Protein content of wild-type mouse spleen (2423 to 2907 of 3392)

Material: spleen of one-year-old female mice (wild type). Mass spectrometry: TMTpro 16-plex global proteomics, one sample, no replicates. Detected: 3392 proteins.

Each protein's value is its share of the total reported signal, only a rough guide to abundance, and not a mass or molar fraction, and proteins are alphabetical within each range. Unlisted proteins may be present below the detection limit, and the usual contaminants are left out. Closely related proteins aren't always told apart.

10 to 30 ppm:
- Aaas – Aladin
- Aars2 – Alanine--tRNA ligase, mitochondrial
- Abcc9 – ATP-binding cassette sub-family C member 9
- Acbd3 – Golgi resident protein GCP60
- Acot11 – Acyl-coenzyme A thioesterase 11
- Acsl3 – Fatty acid CoA ligase Acsl3
- Acss3 – Acyl-CoA synthetase short-chain family member 3, mitochondrial
- Agfg2 – Arf-GAP domain and FG repeat-containing protein 2
- Agpat1 – 1-acyl-sn-glycerol-3-phosphate acyltransferase alpha
- Agps – Alkyldihydroxyacetonephosphate synthase, peroxisomal
- Aifm2 – Ferroptosis suppressor protein 1
- Akt2 – RAC-beta serine/threonine-protein kinase
- Alg1 – Chitobiosyldiphosphodolichol beta-mannosyltransferase
- Alkbh5 – RNA demethylase ALKBH5
- Ankmy2 – Ankyrin repeat and MYND domain-containing protein 2
- Ankrd28 – Serine/threonine-protein phosphatase 6 regulatory ankyrin repeat subunit A
- Ankrd44 – Serine/threonine-protein phosphatase 6 regulatory ankyrin repeat subunit B
- Ap1s1 – AP-1 complex subunit sigma-1A
- Ap3s1 – AP-3 complex subunit sigma-1
- Ap4s1 – AP-4 complex subunit sigma-1
- Apaf1 – Apoptotic protease-activating factor 1
- App – Amyloid-beta precursor protein
- Aqp1 – Aquaporin-1
- Arfgef1 – Brefeldin A-inhibited guanine nucleotide-exchange protein 1
- Arhgap18 – Rho GTPase-activating protein 18
- Arih1 – E3 ubiquitin-protein ligase ARIH1
- Arl6 – ADP-ribosylation factor-like protein 6
- Armc8 – Armadillo repeat-containing protein 8
- Asap2 – Arf-GAP with SH3 domain, ANK repeat and PH domain-containing protein 2
- Atp6ap1 – V-type proton ATPase subunit S1
- Atp6v0d2 – V-type proton ATPase subunit d 2
- Atpaf1 – ATP synthase mitochondrial F1 complex assembly factor 1
- Azgp1 – Zinc-alpha-2-glycoprotein
- B4galt1 – Beta-1,4-galactosyltransferase 1
- Bag2 – BAG family molecular chaperone regulator 2
- Bcas2 – Pre-mRNA-splicing factor SPF27
- Bcas3 – BCAS3 microtubule associated cell migration factor
- Bcr – Breakpoint cluster region protein
- Bcs1l – Mitochondrial chaperone BCS1
- Bloc1s2 – Biogenesis of lysosome-related organelles complex 1 subunit 2
- Bpnt2 – Golgi-resident adenosine 3',5'-bisphosphate 3'-phosphatase
- Brox – BRO1 domain-containing protein BROX
- Camsap2 – Calmodulin-regulated spectrin-associated protein 2
- Capn5 – Calpain-5
- Ccdc12 – Coiled-coil domain-containing protein 12
- Ccdc25 – Coiled-coil domain-containing protein 25
- Ccdc47 – PAT complex subunit CCDC47
- Ccdc6 – Coiled-coil domain-containing protein 6
- Ccdc88a – Girdin
- Ccs – Copper chaperone for superoxide dismutase
- Cd200 – OX-2 membrane glycoprotein
- Cd79a – B-cell antigen receptor complex-associated protein alpha chain
- Cdc16 – Cell division cycle protein 16 homolog
- Cdc42ep4 – Cdc42 effector protein 4
- Cdh11 – Cadherin-11
- Cela2a – Chymotrypsin-like elastase family member 2A
- Cep131 – Centrosomal protein of 131 kDa
- Cep135 – Centrosomal protein of 135 kDa
- Cep170b – Centrosomal protein of 170 kDa protein B
- Cert1 – Ceramide transfer protein
- Ces1e – Carboxylesterase 1E
- Ces2e – Pyrethroid hydrolase Ces2e
- Cfap20 – Cilia- and flagella-associated protein 20
- Cfdp1 – Craniofacial development protein 1
- Chchd2 – Coiled-coil-helix-coiled-coil-helix domain-containing protein 2
- Chga – Chromogranin-A
- Chmp7 – Charged multivesicular body protein 7
- Cma1 – Chymase
- Cnnm3 – Metal transporter CNNM3
- Cnpy4 – Protein canopy homolog 4
- Coa3 – Cytochrome c oxidase assembly factor 3 homolog, mitochondrial
- Col11a1 – Collagen alpha-1(XI) chain
- Commd10 – COMM domain-containing protein 10
- Commd8 – COMM domain-containing protein 8
- Coq5 – 2-methoxy-6-polyprenyl-1,4-benzoquinol methylase, mitochondrial
- Cox15 – Heme A synthase COX15
- Cox7a2l – Cytochrome c oxidase subunit 7A2-like, mitochondrial
- Cpm – Carboxypeptidase M
- Cpped1 – Serine/threonine-protein phosphatase CPPED1
- Cpsf1 – Cleavage and polyadenylation specificity factor subunit 1
- Cpsf2 – Cleavage and polyadenylation specificity factor subunit 2
- Creld1 – Protein disulfide isomerase Creld1
- Crocc – Rootletin
- Csf1r – Macrophage colony-stimulating factor 1 receptor
- Csnk1a1 – Casein kinase I isoform alpha
- Ctbs – Di-N-acetylchitobiase
- Ctsf – Cathepsin F
- Ctsl – Procathepsin L
- Cwc15 – Spliceosome-associated protein CWC15 homolog
- Cwf19l1 – CWF19-like protein 1
- Cyp39a1 – 24-hydroxycholesterol 7-alpha-hydroxylase
- Cyth1 – Cytohesin-1
- Dab2ip – Disabled homolog 2-interacting protein
- Dcaf1 – DDB1- and CUL4-associated factor 1
- Dctn3 – Dynactin subunit 3
- Dctn4 – Dynactin subunit 4
- Dctn5 – Dynactin subunit 5
- Dctn6 – Dynactin subunit 6
- Ddx47 – Probable ATP-dependent RNA helicase DDX47
- Denr – Density-regulated protein
- Deptor – DEP domain-containing mTOR-interacting protein
- Dgke – Diacylglycerol kinase epsilon
- Dhx36 – ATP-dependent DNA/RNA helicase DHX36
- Dis3 – Exosome complex exonuclease RRP44
- Dmxl1 – DmX-like protein 1
- Dnajb2 – DnaJ homolog subfamily B member 2
- Dock1 – Dedicator of cytokinesis protein 1
- Dock3 – Dedicator of cytokinesis protein 3
- Dock6 – Dedicator of cytokinesis protein 6
- Dpf2 – Zinc finger protein ubi-d4
- Dpt – Dermatopontin
- Dtymk – Thymidylate kinase
- Efl1 – Elongation factor-like GTPase 1
- Ehbp1 – EH domain-binding protein 1
- Eif2b1 – Translation initiation factor eIF2B subunit alpha
- Eif2b4 – Translation initiation factor eIF2B subunit delta
- Elac2 – Zinc phosphodiesterase ELAC protein 2
- Elmo2 – Engulfment and cell motility protein 2
- Elp1 – Elongator complex protein 1
- Elp3 – Elongator complex protein 3
- Emc2 – ER membrane protein complex subunit 2
- Emc4 – ER membrane protein complex subunit 4
- Emc7 – Endoplasmic reticulum membrane protein complex subunit 7
- Engase – Cytosolic endo-beta-N-acetylglucosaminidase
- Enpp1 – Ectonucleotide pyrophosphatase/phosphodiesterase family member 1
- Epb41l5 – Band 4.1-like protein 5
- Epn2 – Epsin-2
- Eps8 – Epidermal growth factor receptor kinase substrate 8
- Exoc1 – Exocyst complex component 1
- Exoc5 – Exocyst complex component 5
- Exoc6b – Exocyst complex component 6B
- Exosc3 – Exosome complex component RRP40
- Exosc8 – Exosome complex component RRP43
- F10 – Coagulation factor X
- Faim – Fas apoptotic inhibitory molecule 1
- Fam177a1 – Protein FAM177A1
- Fam234a – Protein FAM234A
- Fam241a – Uncharacterized protein FAM241A
- Fblim1 – Filamin-binding LIM protein 1
- Fcgr2 – Low affinity immunoglobulin gamma Fc region receptor II
- Fdx2 – Ferredoxin-2, mitochondrial
- Fem1al – Protein fem-1 homolog A-like
- Fhip1b – FHF complex subunit HOOK-interacting protein 1B
- Fhip2a – FHF complex subunit HOOK interacting protein 2A
- Fmnl3 – Formin-like protein 3
- Fmr1 – Fragile X messenger ribonucleoprotein 1
- Fndc3a – Fibronectin type-III domain-containing protein 3A
- Foxk1 – Forkhead box protein K1
- Frg1 – Protein FRG1
- Fsd1l – FSD1-like protein
- Ftsj3 – pre-rRNA 2'-O-ribose RNA methyltransferase FTSJ3
- Gabbr1 – Gamma-aminobutyric acid type B receptor subunit 1
- Galnt2 – Polypeptide N-acetylgalactosaminyltransferase 2
- Gba1 – Lysosomal acid glucosylceramidase
- Gcsh – Glycine cleavage system H protein, mitochondrial
- Get3 – ATPase GET3
- Gfer – FAD-linked sulfhydryl oxidase ALR
- Gfm2 – Ribosome-releasing factor 2, mitochondrial
- Gga2 – ADP-ribosylation factor-binding protein GGA2
- Ggps1 – Geranylgeranyl pyrophosphate synthase
- Gigyf1 – GRB10-interacting GYF protein 1
- Gipc1 – PDZ domain-containing protein GIPC1
- Gnpat – Dihydroxyacetone phosphate acyltransferase
- Golim4 – Golgi integral membrane protein 4
- Gorasp2 – Golgi reassembly-stacking protein 2
- Gosr2 – Golgi SNAP receptor complex member 2
- Gpatch8 – G patch domain-containing protein 8
- Grcc10 – Protein C10
- Hars2 – Histidine--tRNA ligase, mitochondrial
- Hbs1l – HBS1-like protein
- Hdac11 – Histone deacetylase 11
- Hdac6 – Protein deacetylase HDAC6
- Heatr5b – HEAT repeat-containing protein 5B
- Herc4 – Probable E3 ubiquitin-protein ligase HERC4
- Hexim1 – Protein HEXIM1
- Hmgcs1 – Hydroxymethylglutaryl-CoA synthase, cytoplasmic
- Hnmt – Histamine N-methyltransferase
- Hscb – Iron-sulfur cluster co-chaperone protein HscB
- Hspb8 – Heat shock protein beta-8
- Iba57 – Iron-sulfur cluster assembly factor IBA57, mitochondrial
- Icam2 – Intercellular adhesion molecule 2
- Igf2r – Cation-independent mannose-6-phosphate receptor
- Ikbkb – Inhibitor of nuclear factor kappa-B kinase subunit beta
- Ints3 – Integrator complex subunit 3
- Itga2 – Integrin alpha-2
- Itga5 – Integrin alpha-5
- Itga7 – Integrin alpha-7
- Itgb5 – Integrin beta-5
- Itpr3 – Inositol 1,4,5-trisphosphate-gated calcium channel ITPR3
- Itsn1 – Intersectin-1
- Jam3 – Junctional adhesion molecule C
- Kank3 – KN motif and ankyrin repeat domain-containing protein 3
- Kcmf1 – E3 ubiquitin-protein ligase KCMF1
- Kdm3b – Lysine-specific demethylase 3B
- Kgd4 – Alpha-ketoglutarate dehydrogenase component 4
- Klc4 – Kinesin light chain 4
- Klhdc7a – Kelch domain-containing protein 7A
- Kyat1 – Kynurenine--oxoglutarate transaminase 1
- Las1l – Ribosomal biogenesis protein LAS1L
- Lclat1 – Lysocardiolipin acyltransferase 1
- Lias – Lipoyl synthase, mitochondrial
- Lims2 – LIM and senescent cell antigen-like-containing domain protein 2
- Lin7c – Protein lin-7 homolog C
- Lonp2 – Lon protease homolog 2, peroxisomal
- Lpcat3 – Lysophospholipid acyltransferase 5
- Lrch1 – Leucine-rich repeat and calponin homology domain-containing protein 1
- Lrrc8a – Volume-regulated anion channel subunit LRRC8A
- Lsm8 – U6 snRNA-associated Sm-like protein LSm8
- Lss – Lanosterol synthase
- Lyrm4 – LYR motif-containing protein 4
- Lztfl1 – Leucine zipper transcription factor-like protein 1
- Maea – E3 ubiquitin-protein transferase MAEA
- Man2b2 – Epididymis-specific alpha-mannosidase
- Manba – Beta-mannosidase
- Map3k20 – Mitogen-activated protein kinase kinase kinase 20
- Mcat – Malonyl-CoA-acyl carrier protein transacylase, mitochondrial
- Mcfd2 – Multiple coagulation factor deficiency protein 2 homolog
- Mcrip1 – Mapk-regulated corepressor-interacting protein 1
- Mcur1 – Mitochondrial calcium uniporter regulator 1
- Mettl3 – N(6)-adenosine-methyltransferase catalytic subunit METTL3
- Mindy1 – Ubiquitin carboxyl-terminal hydrolase MINDY-1
- Mindy2 – Ubiquitin carboxyl-terminal hydrolase MINDY-2
- Mipep – Mitochondrial intermediate peptidase
- Mmab – Corrinoid adenosyltransferase MMAB
- Mms19 – MMS19 nucleotide excision repair protein homolog
- Mocs1 – Molybdenum cofactor biosynthesis protein 1
- Mocs2 – Molybdopterin synthase sulfur carrier subunit
- Mon2 – Protein MON2 homolog
- Mrpl1 – Large ribosomal subunit protein uL1m
- Mrpl19 – Large ribosomal subunit protein bL19m
- Mrpl24 – Large ribosomal subunit protein uL24m
- Mrpl28 – Large ribosomal subunit protein bL28m
- Mrpl41 – Large ribosomal subunit protein mL41
- Mrpl46 – Large ribosomal subunit protein mL46
- Mrpl49 – Large ribosomal subunit protein mL49
- Mrpl50 – Large ribosomal subunit protein mL50
- Mrpl53 – Large ribosomal subunit protein mL53
- Mrpl58 – Large ribosomal subunit protein mL62
- Mrps22 – Small ribosomal subunit protein mS22
- Mrps23 – Small ribosomal subunit protein mS23
- Mrps31 – Small ribosomal subunit protein mS31
- Mrps35 – Small ribosomal subunit protein mS35
- Mrps5 – Small ribosomal subunit protein uS5m
- Mrps9 – Small ribosomal subunit protein uS9m
- Mrrf – Ribosome-recycling factor, mitochondrial
- Msrb2 – Methionine-R-sulfoxide reductase B2, mitochondrial
- mt-Nd2 – NADH-ubiquinone oxidoreductase chain 2
- Mtch1 – Mitochondrial carrier homolog 1
- Mtif2 – Translation initiation factor IF-2, mitochondrial
- Mtmr2 – Phosphatidylinositol-3,5-bisphosphate 3-phosphatase MTMR2
- Mtmr3 – Phosphatidylinositol-3,5-bisphosphate 3-phosphatase MTMR3
- Mtss1 – Protein MTSS 1
- Mtx2 – Metaxin-2
- Myadm – Myeloid-associated differentiation marker
- Myl6b – Myosin light chain 6B
- Myo7b – Unconventional myosin-VIIb
- Mzb1 – Marginal zone B- and B1-cell-specific protein
- Naa35 – N-alpha-acetyltransferase 35, NatC auxiliary subunit
- Nae1 – NEDD8-activating enzyme E1 regulatory subunit
- Nags – N-acetylglutamate synthase, mitochondrial
- Ncoa5 – Nuclear receptor coactivator 5
- Ndel1 – Nuclear distribution protein nudE-like 1
- Ndufaf1 – Complex I intermediate-associated protein 30, mitochondrial
- Nedd4l – E3 ubiquitin-protein ligase NEDD4-like
- Nek9 – Serine/threonine-protein kinase Nek9
- Nes – Nestin
- Nf1 – Neurofibromin
- Nipbl – Nipped-B-like protein
- Nmnat3 – Nicotinamide/nicotinic acid mononucleotide adenylyltransferase 3
- Nova1 – RNA-binding protein Nova-1
- Nrp1 – Neuropilin-1
- Nt5dc3 – 5'-nucleotidase domain-containing protein 3
- Ntpcr – Cancer-related nucleoside-triphosphatase homolog
- Ntrk2 – BDNF/NT-3 growth factors receptor
- Nub1 – NEDD8 ultimate buster 1
- Nudcd3 – NudC domain-containing protein 3
- Nudt8 – Mitochondrial coenzyme A diphosphatase NUDT8
- Numb – Protein numb homolog
- Nup58 – Nucleoporin p58/p45
- Oard1 – ADP-ribose glycohydrolase OARD1
- Opa3 – Optic atrophy 3 protein homolog
- Osbpl11 – Oxysterol-binding protein-related protein 11
- Osbpl6 – Oxysterol-binding protein-related protein 6
- Pacs2 – Phosphofurin acidic cluster sorting protein 2
- Pald1 – Paladin
- Pam – Peptidyl-glycine alpha-amidating monooxygenase
- Pank4 – 4'-phosphopantetheine phosphatase
- Parp4 – Protein mono-ADP-ribosyltransferase PARP4
- Pdcl – Phosducin-like protein
- Pdcl3 – Phosducin-like protein 3
- Pdpk1 – 3-phosphoinositide-dependent protein kinase 1
- Pex11a – Peroxisomal membrane protein 11A
- Pex14 – Peroxisomal membrane protein PEX14
- Pi4k2a – Phosphatidylinositol 4-kinase type 2-alpha
- Pigk – GPI-anchor transamidase
- Pik3c3 – Phosphatidylinositol 3-kinase catalytic subunit type 3
- Pithd1 – PITH domain-containing protein 1
- Plscr3 – Phospholipid scramblase 3
- Plxnb1 – Plexin-B1
- Plxnc1 – Plexin-C1
- Pnpla6 – Patatin-like phospholipase domain-containing protein 6
- Pnpo – Pyridoxine-5'-phosphate oxidase
- Polr2c – DNA-directed RNA polymerase II subunit RPB3
- Ppil4 – Peptidyl-prolyl cis-trans isomerase-like 4
- Ppip5k1 – Inositol hexakisphosphate and diphosphoinositol-pentakisphosphate kinase 1
- Ppip5k2 – Inositol hexakisphosphate and diphosphoinositol-pentakisphosphate kinase 2
- Ppm1b – Protein phosphatase 1B
- Ppm1h – Protein phosphatase 1H
- Ppp1r2 – Protein phosphatase inhibitor 2
- Ppp1r8 – Nuclear inhibitor of protein phosphatase 1
- Praf2 – PRA1 family protein 2
- Prcp – Lysosomal Pro-X carboxypeptidase
- Prkab1 – 5'-AMP-activated protein kinase subunit beta-1
- Prorsd1 – Prolyl-tRNA synthetase associated domain-containing protein 1
- Prrc2a – Protein PRRC2A
- Prxl2b – Prostamide/prostaglandin F synthase
- Psd4 – PH and SEC7 domain-containing protein 4
- Psmd10 – 26S proteasome non-ATPase regulatory subunit 10
- Ptpn9 – Tyrosine-protein phosphatase non-receptor type 9
- Ptpre – Receptor-type tyrosine-protein phosphatase epsilon
- Qki – KH domain-containing RNA-binding protein QKI
- Qprt – Nicotinate-nucleotide pyrophosphorylase [carboxylating]
- Qrich1 – Transcriptional regulator QRICH1
- Rab3ip – Rab-3A-interacting protein
- Rabep1 – Rab GTPase-binding effector protein 1
- Rabgap1l – Rab GTPase-activating protein 1-like
- Rabggtb – Geranylgeranyl transferase type-2 subunit beta
- Rae1 – mRNA export factor
- Ralbp1 – RalA-binding protein 1
- Ralgapb – Ral GTPase-activating protein subunit beta
- Rap1gap2 – Rap1 GTPase-activating protein 2
- Rars2 – Probable arginine--tRNA ligase, mitochondrial
- Rbm5 – RNA-binding protein 5
- Rbsn – Rabenosyn-5
- Rcn1 – Reticulocalbin-1
- Renbp – N-acylglucosamine 2-epimerase
- Reps1 – RalBP1-associated Eps domain-containing protein 1
- Retreg3 – Reticulophagy regulator 3
- Rgs10 – Regulator of G-protein signaling 10
- Rhoc – Rho-related GTP-binding protein RhoC
- Ripor1 – Rho family-interacting cell polarization regulator 1
- Rmc1 – Regulator of MON1-CCZ1 complex
- Rnps1 – RNA-binding protein with serine-rich domain 1
- Rpp30 – Ribonuclease P protein subunit p30
- Rps28 – Small ribosomal subunit protein eS28
- Rrp1 – Ribosomal RNA processing protein 1 homolog A
- Sacs – Sacsin
- Safb – Scaffold attachment factor B1
- Samd9l – Sterile alpha motif domain-containing protein 9-like
- Scamp3 – Secretory carrier-associated membrane protein 3
- Scrn2 – Secernin-2
- Sdsl – Serine dehydratase-like
- Sec24a – Protein transport protein Sec24A
- Sel1l – Protein sel-1 homolog 1
- Selenoh – Selenoprotein H
- Selenom – Selenoprotein M
- Sephs2 – Selenide, water dikinase 2
- Serpina10 – Protein Z-dependent protease inhibitor
- Serpina3n – Serine protease inhibitor A3N
- Setd7 – Histone-lysine N-methyltransferase SETD7
- Sf3b4 – Splicing factor 3B subunit 4
- Sf3b5 – Splicing factor 3B subunit 5
- Sfxn2 – Sideroflexin-2
- Sgk2 – Serine/threonine-protein kinase Sgk2
- Shfl – Shiftless antiviral inhibitor of ribosomal frameshifting protein homolog
- Shoc2 – Leucine-rich repeat protein SHOC-2
- Sipa1 – Signal-induced proliferation-associated protein 1
- Slc25a35 – Solute carrier family 25 member 35
- Slc25a51 – Mitochondrial nicotinamide adenine dinucleotide transporter SLC25A51
- Slc2a13 – Proton myo-inositol cotransporter
- Slc43a1 – Large neutral amino acids transporter small subunit 3
- Slc44a2 – Choline transporter-like protein 2
- Slit2 – Slit homolog 2 protein
- Smndc1 – Survival of motor neuron-related-splicing factor 30
- Snf8 – Vacuolar-sorting protein SNF8
- Snrnp40 – U5 small nuclear ribonucleoprotein 40 kDa protein
- Snrpd1 – Small nuclear ribonucleoprotein Sm D1
- Sntb1 – Beta-1-syntrophin
- Spart – Spartin
- Spg21 – Maspardin
- Spink1 – Serine protease inhibitor Kazal-type 1
- Sppl2a – Signal peptide peptidase-like 2A
- Sqstm1 – Sequestosome-1
- Stam2 – Signal transducing adapter molecule 2
- Stat6 – Signal transducer and transcription activator 6
- Sting1 – Stimulator of interferon genes protein
- Strn – Striatin
- Stx17 – Syntaxin-17
- Stx4 – Syntaxin-4
- Stx8 – Syntaxin-8
- Supv3l1 – ATP-dependent RNA helicase SUPV3L1, mitochondrial
- Surf1 – Surfeit locus protein 1
- Svil – Supervillin
- Synpo2l – Synaptopodin 2-like protein
- Synrg – Synergin gamma
- Tab1 – TGF-beta-activated kinase 1 and MAP3K7-binding protein 1
- Tacc1 – Transforming acidic coiled-coil-containing protein 1
- Taco1 – Translational activator of cytochrome c oxidase 1
- Tars2 – Threonine--tRNA ligase, mitochondrial
- Tatdn1 – Deoxyribonuclease TATDN1
- Tbc1d10b – TBC1 domain family member 10B
- Tbc1d13 – TBC1 domain family member 13
- Tbc1d22a – TBC1 domain family member 22A
- Tbc1d24 – TBC1 domain family member 24
- Tbc1d4 – TBC1 domain family member 4
- Tbl2 – Transducin beta-like protein 2
- Tcerg1 – Transcription elongation regulator 1
- Tefm – Transcription elongation factor, mitochondrial
- Tex2 – Testis-expressed protein 2
- Thnsl1 – Threonine synthase-like 1
- Thrsp – Thyroid hormone-inducible hepatic protein
- Thtpa – Thiamine-triphosphatase
- Thyn1 – Thymocyte nuclear protein 1
- Tigar – Fructose-2,6-bisphosphatase TIGAR
- Timm23 – Mitochondrial import inner membrane translocase subunit Tim23
- Timmdc1 – Complex I assembly factor TIMMDC1, mitochondrial
- Tmco1 – Calcium load-activated calcium channel
- Tmem11 – Transmembrane protein 11, mitochondrial
- Tmem126a – Transmembrane protein 126A
- Tmem135 – Transmembrane protein 135
- Tmem214 – Transmembrane protein 214
- Tmem43 – Transmembrane protein 43
- Tmem87a – Transmembrane protein 87A
- Tmlhe – Trimethyllysine dioxygenase, mitochondrial
- Tnrc6b – Trinucleotide repeat-containing gene 6B protein
- Tomm22 – Mitochondrial import receptor subunit TOM22 homolog
- Tp53bp1 – TP53-binding protein 1
- Tp53rkb – EKC/KEOPS complex subunit Tp53rkb
- Tprg1l – Tumor protein p63-regulated gene 1-like protein
- Tra2a – Transformer-2 protein homolog alpha
- Tradd – Tumor necrosis factor receptor type 1-associated DEATH domain protein
- Tram1 – Translocating chain-associated membrane protein 1
- Trappc11 – Trafficking protein particle complex subunit 11
- Trappc12 – Trafficking protein particle complex subunit 12
- Trappc13 – Trafficking protein particle complex subunit 13
- Trim56 – E3 ubiquitin-protein ligase TRIM56
- Trio – Triple functional domain protein
- Triobp – TRIO and F-actin-binding protein
- Trip10 – Cdc42-interacting protein 4
- Tsc1 – Hamartin
- Tsc22d1 – TSC22 domain family protein 1
- Tspan15 – Tetraspanin-15
- Ttc1 – Tetratricopeptide repeat protein 1
- Ttc39b – Tetratricopeptide repeat protein 39B
- Tubg1 – Tubulin gamma-1 chain
- Tut7 – Terminal uridylyltransferase 7
- Txndc12 – Thioredoxin domain-containing protein 12
- Txnip – Thioredoxin-interacting protein
- Uaca – Uveal autoantigen with coiled-coil domains and ankyrin repeats
- Ube3c – Ubiquitin-protein ligase E3C
- Ubp1 – Upstream-binding protein 1
- Ubqln4 – Ubiquilin-4
- Ubxn2b – UBX domain-containing protein 2B
- Ubxn4 – UBX domain-containing protein 4
- Ubxn7 – UBX domain-containing protein 7
- Ufsp2 – Ufm1-specific protease 2
- Uros – Uroporphyrinogen-III synthase
- Usp8 – Ubiquitin carboxyl-terminal hydrolase 8
- Vcpip1 – Deubiquitinating protein VCPIP1
- Vma22 – Vacuolar ATPase assembly protein VMA22
- Vmp1 – Vacuole membrane protein 1
- Vps11 – Vacuolar protein sorting-associated protein 11 homolog
- Vps16 – Vacuolar protein sorting-associated protein 16 homolog
- Vps26c – Vacuolar protein sorting-associated protein 26C
- Vps33a – Vacuolar protein sorting-associated protein 33A
- Vps35l – VPS35 endosomal protein-sorting factor-like
- Vps37c – Vacuolar protein sorting-associated protein 37C
- Vps50 – Syndetin
- Vsir – V-type immunoglobulin domain-containing suppressor of T-cell activation
- Wasl – Actin nucleation-promoting factor WASL
- Wdr11 – WD repeat-containing protein 11
- Wdr13 – WD repeat-containing protein 13
- Wdr26 – WD repeat-containing protein 26
- Wipi2 – WD repeat domain phosphoinositide-interacting protein 2
- Wnk1 – Serine/threonine-protein kinase WNK1
- Xpnpep3 – Xaa-Pro aminopeptidase 3
- Xpo5 – Exportin-5
- Xrcc5 – X-ray repair cross-complementing protein 5
- Yars2 – Tyrosine--tRNA ligase, mitochondrial
- Zbtb20 – Zinc finger and BTB domain-containing protein 20
- Zc3h15 – Zinc finger CCCH domain-containing protein 15
- Zfr – Zinc finger RNA-binding protein
- Zmat2 – Zinc finger matrin-type protein 2
- Znf512 – Zinc finger protein 512
- Zw10 – Centromere/kinetochore protein zw10 homolog